## Gallus gallus TRAPPC10 – Trafficking protein particle complex subunit 10

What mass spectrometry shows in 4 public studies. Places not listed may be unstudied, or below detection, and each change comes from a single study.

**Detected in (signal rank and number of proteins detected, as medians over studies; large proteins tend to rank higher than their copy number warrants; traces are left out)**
- brain: no. 2900 of 6300 (1 study)
- liver: no. 3200 of 5300 (1 study)
- midbrain: no. 3500 of 5800 (1 study)
- DT40 cells: no. 4200 of 6100 (1 study)